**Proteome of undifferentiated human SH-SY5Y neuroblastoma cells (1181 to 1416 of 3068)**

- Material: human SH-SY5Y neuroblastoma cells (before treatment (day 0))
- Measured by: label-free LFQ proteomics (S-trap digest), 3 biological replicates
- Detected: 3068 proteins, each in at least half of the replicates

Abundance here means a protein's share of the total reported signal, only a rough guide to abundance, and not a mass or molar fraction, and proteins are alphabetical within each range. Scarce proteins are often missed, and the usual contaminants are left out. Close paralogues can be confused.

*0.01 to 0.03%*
- ACIN1 [Q9UKV3]
- ACO2 [Q99798]
- ADNP [Q9H2P0]
- AGPAT1 [Q99943]
- AGPS [O00116]
- AIP [O00170]
- AKAP9 [Q99996]
- ALDH9A1 [P49189]
- AP1B1 [Q10567]
- AP2M1 [Q96CW1]
- APEH [P13798]
- ARHGEF1 [Q92888]
- ARPC5L [Q9BPX5]
- ATAD1 [Q8NBU5]
- ATAD3A [Q9NVI7]
- ATG3 [Q9NT62]
- ATP6V1H [Q9UI12]
- AURKB [Q96GD4]
- BAG6 [P46379]
- BAX [Q07812]
- C11orf96 [Q7Z7L8]
- CAPN2 [P17655]
- CASP3 [P42574]
- CAT [P04040]
- CD2BP2 [O95400]
- CDC5L [Q99459]
- CDK4 [P11802]
- CDV3 [Q9UKY7]
- CEBPZ [Q03701]
- CELF1/CELF2 [Q92879]
- CENPV [Q7Z7K6]
- CFDP1 [Q9UEE9]
- CFL2 [Q9Y281]
- CHCHD2/CHCHD2P9 [Q9Y6H1]
- CHTOP [Q9Y3Y2]
- CKAP5 [Q14008]
- CNPY2 [Q9Y2B0]
- COPG2/PIGB [Q9UBF2]
- COPS3 [Q9UNS2]
- COPS5 [Q92905]
- COX6B1 [P14854]
- CPNE1 [Q99829]
- CPSF7 [Q8N684]
- CPT1A [P50416]
- CRK [P46108]
- CSRP2 [Q16527]
- CYC1 [P08574]
- CYFIP1 [Q7L576]
- CYRIB/CYRIA [Q9NUQ9]
- DDX18 [Q9NVP1]
- DDX19A/DDX25 [Q9NUU7]
- DDX42 [Q86XP3]
- DHX30 [Q7L2E3]
- DNM1L [O00429]
- DNM2 [P50570]
- DTD1 [Q8TEA8]
- DYNC1LI2 [O43237]
- EIF2AK2 [P19525]
- EIF2B1 [Q14232]
- EIF3J [O75822]
- EIF4G2 [P78344]
- EIF5 [P55010]
- EIF5B [O60841]
- ENOPH1 [Q9UHY7]
- ETFA [P13804]
- ETFB [P38117]
- FAM98B [Q52LJ0]
- FARSA [Q9Y285]
- FERMT2/FERMT1 [Q96AC1]
- FLNB [O75369]
- FLOT2 [Q14254]
- GAR1 [Q9NY12]
- GATA3 [P23771]
- GNPDA1 [P46926]
- GOSR2 [O14653]
- GPRIN1 [Q7Z2K8]
- GSDME [O60443]
- GSR [P00390]
- GTF3C2 [Q8WUA4]
- HDGFL2 [Q7Z4V5]
- HIBCH [Q6NVY1]
- HMBS [P08397]
- HSPA2 [P54652]
- HSPBP1 [Q9NZL4]
- HUWE1 [Q7Z6Z7]
- IGF2BP3/IGF2BP2 [O00425]
- IMPA1 [P29218]
- IPO8 [O15397]
- IQGAP1 [P46940]
- ISYNA1 [Q9NPH2]
- KPNA3 [O00505]
- LAMTOR3 [Q9UHA4]
- LAP3 [P28838]
- LBR [Q14739]
- LEO1 [Q8WVC0]
- LETM1 [O95202]
- LIG1 [P18858]
- LIN7C [Q9NUP9]
- LMAN1 [P49257]
- LRRC40 [Q9H9A6]
- LSM14A [Q8ND56]
- LYN/HCK [P07948]
- MAP2K2 [P36507]
- MAT2B [Q9NZL9]
- MFSD10 [Q14728]
- MKI67 [P46013]
- MLLT11 [Q13015]
- MRPL12 [P52815]
- MRPL15 [Q9P015]
- MRPL4 [Q9BYD3]
- MYBBP1A [Q9BQG0]
- NAA15 [Q9BXJ9]
- NANS [Q9NR45]
- NCAPD2 [Q15021]
- NCAPH [Q15003]
- NCBP1 [Q09161]
- NDRG3 [Q9UGV2]
- NDUFA9 [Q16795]
- NHP2 [Q9NX24]
- NOP2 [P46087]
- NPM3 [O75607]
- NUP205 [Q92621]
- OCIAD1 [Q9NX40]
- PDS5A [Q29RF7]
- PELP1 [Q8IZL8]
- PFKL [P17858]
- PGLS [O95336]
- PGRMC2 [O15173]
- PHOX2A [O14813]
- PLCXD3 [Q63HM9]
- PMPCA [Q10713]
- PNN [Q9H307]
- POLR2B [P30876]
- POLR2C [P19387]
- POLR2H [P52434]
- PPIE [Q9UNP9]
- PPM1A [P35813]
- PPP1CC [P36873]
- PPT1 [P50897]
- PREP [P48147]
- PRKRA [O75569]
- PRPF31 [Q8WWY3]
- PRPF4 [O43172]
- PTPA [Q15257]
- PTPN11 [Q06124]
- PUM3 [Q15397]
- PYM1 [Q9BRP8]
- RAB21 [Q9UL25]
- RAC3 [P60763]
- RAD21/RAD21L1 [O60216]
- RANGAP1 [P46060]
- RBFOX2 [O43251]
- RCC1 [P18754]
- RDX/MSN [P35241]
- RECQL [P46063]
- REEP5 [Q00765]
- RHOT2 [Q8IXI1]
- RO60 [P10155]
- RPRD1A [Q96P16]
- RRP1B [Q14684]
- RTCA [O00442]
- SCP2 [P22307]
- SDR39U1 [Q9NRG7]
- SEC31A [O94979]
- SLC25A24 [Q6NUK1]
- SMARCB1 [Q12824]
- SMARCC1 [Q92922]
- SMARCD1 [Q96GM5]
- SNX12 [Q9UMY4]
- SNX3 [O60493]
- SPCS3 [P61009]
- SRM [P19623]
- SRPK2/SRPK3 [P78362]
- SRPRA [P08240]
- SRRM2 [Q9UQ35]
- SURF4 [O15260]
- SYNPO [Q8N3V7]
- TCEA1 [P23193]
- TCEAL5/TCEAL6 [Q5H9L2]
- TCOF1 [Q13428]
- THEM6 [Q8WUY1]
- THUMPD1 [Q9NXG2]
- THYN1 [Q9P016]
- TIA1 [P31483]
- TIAL1 [Q01085]
- TLN2 [Q9Y4G6]
- TMED4 [Q7Z7H5]
- TMED9 [Q9BVK6]
- TMEM43 [Q9BTV4]
- TMSB10 [P63313]
- TNPO3 [Q9Y5L0]
- TPD52L2 [O43399]
- TPP2 [P29144]
- TRA2A [Q13595]
- TRMT10C [Q7L0Y3]
- TSNAX [Q99598]
- TUBB4A [P04350]
- TXNDC12 [O95881]
- TYMS [P04818]
- UBA3 [Q8TBC4]
- UBA6 [A0AVT1]
- UBE2K [P61086]
- UBE2O [Q9C0C9]
- UFD1 [Q92890]
- UGGT1 [Q9NYU2]
- UGP2 [Q16851]
- UHRF1 [Q96T88]
- UPF1 [Q92900]
- USO1 [O60763]
- VPS29 [Q9UBQ0]
- VRK1 [Q99986]
- VTA1 [Q9NP79]
- WASF1 [Q92558]
- WDR12 [Q9GZL7]
- XPO5 [Q9HAV4]
- YTHDF2 [Q9Y5A9]
- ZPR1 [O75312]

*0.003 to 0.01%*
- CAPZA2 [P47755]
- CTR9 [Q6PD62]
- DAXX [Q9UER7]
- DNMT1 [P26358]
- GLG1 [Q92896]
- GSS [P48637]
- LRWD1 [Q9UFC0]
- NAMPT [P43490]
- NUP210 [Q8TEM1]
- NUP62 [P37198]
- POLR2E [P19388]
- PPP2R2A/PPP2R2B/PPP2R2C [P63151]
- SCAMP1 [O15126]
- SEC24C [P53992]
- SOD2 [P04179]
- TBPL1 [P62380]
- UCHL5 [Q9Y5K5]
- USP7 [Q93009]
- UTP18 [Q9Y5J1]